# Arih2 – E3 ubiquitin-protein ligase ARIH2, Mus musculus

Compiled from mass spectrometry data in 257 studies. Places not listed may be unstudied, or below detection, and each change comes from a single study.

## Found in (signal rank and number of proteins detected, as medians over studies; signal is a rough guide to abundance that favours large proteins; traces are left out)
- quadriceps muscle — rank 1400 of 4700 (2 studies, 360 to 2400)
- tibialis anterior muscle — rank 1100 of 2800 (1 study)
- nucleus pulposus — rank 1500 of 4300 (1 study)
- round spermatids — rank 2000 of 6100 (2 studies, 1400 to 2600)
- lung neutrophils — rank 1700 of 4200 (1 study)
- activated CD4+ T cells — rank 1800 of 4600 (2 studies)
- gastrocnemius muscle — rank 1700 of 3800 (4 studies, 390 to 2200)
- blood myeloid cells — rank 2100 of 6000 (1 study)
- lens fiber cells — rank 1300 of 2300 (1 study)
- E0771 cells — rank 2200 of 6000 (1 study)
- lung fibroblasts — rank 2400 of 7100 (1 study)
- spermatocytes — rank 2500 of 7000 (1 study)
- reticulocytes — rank 1500 of 2500 (1 study)
- spermatogonia — rank 2600 of 7300 (1 study)
- activated splenocytes — rank 2200 of 5000 (1 study)
- Hepa 1-6 cells — rank 2100 of 4500 (1 study)
- soleus muscle — rank 2300 of 5000 (3 studies, 1400 to 2800)
- rectus femoris muscle — rank 1700 of 2700 (1 study)
- testis — rank 2400 of 5500 (8 studies, middle half 1700 to 3100)
- diaphragm — rank 2600 of 6100 (1 study)
- pericytes — rank 2300 of 5000 (1 study)
- retinal progenitor cells — rank 2300 of 4700 (1 study)
- B16-F10 cells — rank 2900 of 7400 (1 study)
- heart left ventricle — rank 2400 of 5000 (3 studies, 2200 to 2900)
- muscle — rank 2000 of 3500 (1 study)
- lymph node T cells — rank 2900 of 7000 (1 study)
- skeletal muscle — rank 2100 of 3800 (7 studies, 1800 to 3600)
- embryonic stem cells — rank 2600 of 5600 (17 studies, middle half 2100 to 2900)
- Th2 cells — rank 3000 of 7200 (2 studies, 2600 to 3400)
- midbrain — rank 2500 of 5100 (1 study)
- naive CD4+ T cells — rank 2300 of 4200 (2 studies, 2100 to 2500)
- Th17 cells — rank 2800 of 6000 (1 study)
- podocytes — rank 3100 of 7400 (1 study)
- gastruloids — rank 2600 of 5000 (1 study)
- NSC-34 cells — rank 2900 of 6300 (1 study)
- MH22a cells — rank 2900 of 6300 (1 study)
- posterior presomitic mesoderm — rank 3200 of 7400 (1 study)
- CGR8 cells — rank 3000 of 6000 (1 study)
- muscle stem cells — rank 2900 of 5800 (2 studies, 2600 to 3300)
- spinal cord macrophages — rank 3500 of 8400 (1 study)
- B cells — rank 3200 of 6800 (2 studies)
- primary neurons — rank 3700 of 9200 (1 study)
- somites — rank 3300 of 7500 (1 study)
- spinal cord stem cell cultures — rank 2700 of 4900 (1 study)
- cortical astrocytes — rank 3200 of 6500 (1 study)
- anterior presomitic mesoderm — rank 3500 of 7500 (1 study)
- calvarial osteoblasts — rank 2800 of 4800 (1 study)
- cortical neurons (Mus musculus with West Nile virus) — rank 2800 of 4800 (1 study)
- colon (Mus musculus with Citrobacter rodentium) — rank 2800 of 4700 (1 study)
- left atrium — rank 3000 of 5300 (2 studies, 2700 to 3300)
- T cells — rank 3300 of 6100 (3 studies, 2500 to 3500)
- right atrium — rank 3100 of 5500 (2 studies, 2800 to 3400)
- head — rank 3200 of 5800 (1 study)
- lung tumor — rank 2800 of 4400 (1 study)
- retina — rank 3300 of 6100 (5 studies, 1900 to 3600)
- left ventricle — rank 3000 of 4900 (3 studies, 2900 to 3800)
- natural killer cells — rank 2900 of 4600 (2 studies, 2700 to 3100)
- neural retina — rank 3400 of 6200 (2 studies, 2500 to 4300)
- right ventricle — rank 3000 of 4900 (2 studies, 2900 to 3100)
- glomeruli — rank 4300 of 9700 (1 study)
- liver — rank 3400 of 5800 (32 studies, middle half 3100 to 3800)
- cytotoxic T cells — rank 3600 of 6700 (4 studies, 3400 to 4100)
- B16 cells — rank 3300 of 5600 (1 study)
- cortical neurons — rank 3700 of 6900 (3 studies, 3200 to 4300)
- thalamus — rank 4200 of 8800 (1 study)
- ML-1 cells — rank 3700 of 7000 (1 study)
- naive CD8+ T cells — rank 2900 of 4300 (1 study)
- thoracic aorta — rank 4000 of 7900 (1 study)
- bone marrow neutrophils — rank 3000 of 4200 (1 study)
- activated B cells — rank 4000 of 7800 (2 studies, 3400 to 4600)
- hippocampus — rank 3900 of 7000 (4 studies, 1400 to 4700)
- pancreatic islets — rank 4300 of 8500 (2 studies, 3500 to 5000)
- embryo head — rank 4000 of 7400 (1 study)
- nucleus accumbens — rank 3400 of 5400 (1 study)
- heart — rank 3500 of 5500 (9 studies, middle half 3000 to 3700)
- CD4+ T cells — rank 3800 of 6600 (6 studies, 3300 to 4900)
- hypothalamus — rank 3800 of 6600 (2 studies, 3600 to 4000)
- cultured microglia — rank 4000 of 7000 (1 study)
- pluripotent stem cells — rank 4000 of 7000 (1 study)
- CD8+ T cells — rank 4000 of 7100 (9 studies, middle half 3700 to 4200)
- embryonic fibroblasts — rank 3900 of 6800 (11 studies, middle half 3400 to 4200)
- microglia — rank 4000 of 7000 (5 studies, 3400 to 5000)
- spleen — rank 4200 of 7800 (8 studies, middle half 3800 to 4700)
- γδT17 cells — rank 3800 of 6100 (1 study)
- forebrain — rank 4200 of 7600 (1 study)
- blood progenitor cells — rank 4400 of 8300 (1 study)
- striatum — rank 4100 of 7200 (4 studies, 2600 to 5300)
- lung — rank 4000 of 6600 (7 studies, 3100 to 4600)
- embryo — rank 3700 of 5700 (1 study)
- MutuDC cells — rank 4000 of 6400 (1 study)
- colon epithelial cells — rank 4200 of 7300 (2 studies, 3600 to 4900)
- neocortex — rank 3500 of 5100 (1 study)
- cerebral cortex — rank 4000 of 6600 (5 studies, 2000 to 4700)
- mast cells — rank 4000 of 6600 (1 study)
- bone marrow-derived macrophages — rank 4000 of 6400 (4 studies, 3100 to 4400)
- brain — rank 4100 of 6700 (16 studies, middle half 3400 to 4400)
- lung adenocarcinoma cells — rank 3800 of 5500 (1 study)
- pancreatic epithelial cells — rank 3800 of 5400 (1 study)
- thymus — rank 4600 of 7900 (2 studies, 4500 to 4600)
- BV-2 cells — rank 4300 of 7100 (2 studies, 4200 to 4500)
- prefrontal cortex — rank 4100 of 6400 (1 study)
- peritoneal macrophages — rank 4200 of 6800 (1 study)
- pancreas — rank 4400 of 7400 (2 studies, 3800 to 5100)
- colon — rank 4500 of 7500 (3 studies, 740 to 6500)
- brown adipose tissue — rank 4300 of 7000 (2 studies, 3300 to 5400)
- cerebellum — rank 4300 of 6900 (3 studies, 3200 to 4500)
- kidney tubules — rank 4200 of 6600 (1 study)
- sciatic nerve — rank 4400 of 7100 (2 studies, 4200 to 4600)
- liver sinusoidal endothelial cells — rank 4300 of 6500 (1 study)
- neural progenitor cells — rank 4200 of 6300 (1 study)
- neuroblastoma tumor — rank 4800 of 8200 (2 studies, 4400 to 5200)
- spleen B cells — rank 4100 of 5900 (2 studies, 3700 to 4500)
- adipose tissue — rank 4300 of 6500 (1 study)
- large intestine — rank 4700 of 7300 (1 study)
- NIH-3T3 cells — rank 4500 of 6800 (1 study)
- N9 microglia — rank 4400 of 6300 (1 study)
- subcutaneous adipose tissue — rank 5200 of 8700 (1 study)
- small intestine — rank 4600 of 6900 (1 study)
- visceral adipose tissue — rank 5200 of 8700 (1 study)
- kidney — rank 4900 of 7400 (7 studies, 2200 to 5100)
- bone marrow inflammatory monocytes — rank 4600 of 6700 (1 study)
- bone marrow — rank 4900 of 7600 (2 studies, 4100 to 5800)
- ovary — rank 5000 of 7900 (1 study)
- IMG microglial cells — rank 5100 of 8100 (1 study)
- fibroblasts — rank 5500 of 7900 (1 study)
- kidney glomerulus — rank 5800 of 8800 (1 study)

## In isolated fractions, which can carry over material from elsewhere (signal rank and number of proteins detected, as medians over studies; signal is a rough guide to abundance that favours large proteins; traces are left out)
- hippocampus, cytosol — rank 1900 of 7800 (1 study)
- cerebral cortex, cytosol — rank 2000 of 8200 (1 study)

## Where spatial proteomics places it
- cytoplasm — liver

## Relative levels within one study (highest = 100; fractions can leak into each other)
- skeletal muscle 100, heart 50, bone marrow 46, spleen 46, down to kidney 27
- fractions of neural stem cells: cytosol 100, whole 44, nucleus 9

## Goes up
- single pre-implantation mouse embryos; mTOR inhibitor (5 days) vs normal E4.5: 2-fold (n=4)
- chromatin purified by SPACE from 46C mouse embryonic stem cells; 2i + LIF medium vs serum + LIF medium: 1.9-fold (n=2)
- 46C mouse embryonic stem cells; 2i + LIF medium vs serum + LIF medium: 1.6-fold (n=2)
- mouse CCE embryonic stem cells; Lsd1 knockout vs wild type: 1.4-fold (n=4)
- mini-gut organoids grown in Matrigel from mouse Lgr5+ intestinal stem cells; differentiated (Wnt inhibition, IWP-2) vs crypt-like (Wnt stimulation, CHIR99021): 1.5-fold (n=3)
- mouse kidney medullary (KM) cells; ethanol vs untreated, in Bbs4 knockout cells: quantified only in Bbs4 KO EtOH (n=3)
- quiescent primary lung fibroblasts from mice, grown to confluence in culture; 32 °C vs 37 °C, both in 350 mOsm/l medium: 1.5-fold (n=2)
- mouse macrophages in culture; Neisseria OMVs (50 µg/mL, 24 h) vs PBS: 1.7-fold (n=3)

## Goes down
- primary B cells from mouse lymph nodes, activated in culture; LPS + IL-4 stimulation vs naive: 2.4-fold (n=3)
- primary B cells from mouse lymph nodes; activated vs naive: 1.9-fold (n=3)
- CD19+ B cells sorted from lymph nodes of adult C57BL/6 mice; LPS and IL-4 (24 h) vs naive: 1.6-fold (n=3)
- B cells purified from lymph nodes of adult C57BL/6 mice; anti-CD40 + IL-4 (40 h) vs naive: 1.8-fold (n=3)
- B cells purified from lymph nodes of adult C57BL/6 mice; anti-IgM (40 h) vs naive: 1.6-fold (n=3)
- B cells purified from lymph nodes of adult C57BL/6 mice; anti-IgM + anti-CD40 (40 h) vs naive: 1.6-fold (n=3)
- single pre-implantation mouse embryos; FOXO inhibitor vs none, both under mTOR inhibitor for 5 days: 1.7-fold (n=4)
- single pre-implantation mouse embryos; CPT1 inhibitor vs none, both under mTOR inhibitor for 5 days: 2.6-fold (n=4)
- brain of C57BL/6J mice; 4 weeks vs 1 week of age: 1.5-fold (n=9)
- EpCAM+ colonic epithelial cells sorted from distal colon of C57BL/6 mice; wild-type C. rodentium-attached cells (6 dpi) vs uninfected: 2.5-fold (n=3)
- EpCAM+ colonic epithelial cells sorted from distal colon of C57BL/6 mice; CRM12 C. rodentium-attached cells (6 dpi) vs uninfected: 2.4-fold (n=3)
- EpCAM+ colonic epithelial cells sorted from distal colon of C57BL/6 mice; C. rodentium-attached vs non-attached cells, CRM12 infection at 6 dpi: 1.5-fold (n=3)
- mouse embryonic fibroblasts and early iPSC colonies during reprogramming with Yamanaka factors; CYLD-deficient vs wild-type, day 3 of reprogramming: 2.4-fold (n=3)
- mouse embryonic fibroblasts and early iPSC colonies during reprogramming with Yamanaka factors; CYLD-deficient vs wild-type, day 4 of reprogramming: 2.6-fold (n=3)
- mouse embryonic stem cells (E14TG2a) differentiated towards epiblast-like cells; 24 h of epiblast-like cell induction vs untreated: 1.5-fold (n=4)
- mouse embryonic stem cells (E14TG2a) differentiated towards epiblast-like cells; 48 h of epiblast-like cell induction vs untreated: 2.5-fold (n=4)
- mouse embryonic stem cells (E14TG2a) differentiated towards epiblast-like cells; 72 h of epiblast-like cell induction vs untreated: 2.7-fold (n=4)
- mouse E14Tg2a embryonic stem cells; serum/LIF steady state vs 2iL ground state: 2.2-fold (n=3)
- mouse E14Tg2a embryonic stem cells; epiblast-like stem cells (72 h) vs 2iL ground state: 2.2-fold (n=3)
- mouse E14Tg2a embryonic stem cells; 2iL to serum/LIF for 3 days vs 2iL: 1.8-fold (n=3)
- mouse E14Tg2a embryonic stem cells; 2iL to serum/LIF for 7 days vs 2iL: 1.6-fold (n=3)
- female 1.8 XX mouse embryonic stem cells; XO vs XX wild type: 1.6-fold (n=6)
- mouse CCE embryonic stem cells; wild-type LSD1 rescue vs Lsd1 knockout: 1.3-fold (n=4)
- mouse CCE embryonic stem cells; catalytic-mutant LSD1 (A540E/K662A) rescue vs Lsd1 knockout: 1.4-fold (n=4)
- epiblast-like cells differentiated for 48 h from mouse J1 embryonic stem cells vs naive mouse J1 embryonic stem cells cultured in 2i/LIF; epiblast-like cells (48 h differentiation) vs naive embryonic stem cells, both wild type: 4.6-fold (n=3)
- gastrocnemius muscle of adult male mice; COX10 knockout vs wild type: 2.2-fold (n=3)
- mouse embryonic stem cell-derived gastruloids; 48 h vs 0 h: 1.6-fold (n=3)
- mouse embryonic stem cell-derived gastruloids; 72 h vs 0 h: 2.1-fold (n=3)
- mouse embryonic stem cell-derived gastruloids; 96 h vs 0 h: 1.7-fold (n=3)
- mouse embryonic stem cell-derived gastruloids; 120 h vs 0 h: 1.7-fold (n=3)
- oocytes isolated from mouse ovaries; postnatal day 5 vs day 2: 8.3-fold (n=6)
- oocytes isolated from mouse ovaries; postnatal day 10 vs day 5: quantified only in P5 (n=6)

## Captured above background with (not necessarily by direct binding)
- ChIP pull-downs of crosslinked chromatin from mouse R1E embryonic stem cells; TRF2 ChIP vs IgG ChIP: 2.3-fold (n=4)

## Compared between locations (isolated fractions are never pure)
- Mus musculus nuclear extract; kidney vs liver, ZT4: 1.9-fold lower (n=3)
- Mus musculus nuclear extract; kidney vs liver, ZT7: 1.6-fold lower (n=3)
- Mus musculus nuclear extract; lung vs liver, ZT10: 2.3-fold lower (n=3)
- mouse neural stem cells; nucleus vs whole cell input: 4.6-fold lower (n=4)
- mouse neural stem cells; nucleus vs cytosol: 11-fold lower (n=4)

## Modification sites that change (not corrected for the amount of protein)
- S352 phosphorylation (Q9Z1K6): mouse embryonic stem cells (E14TG2a) differentiated towards epiblast-like cells; 72 h of epiblast-like cell induction vs untreated: quantified only in 0 min (n=4)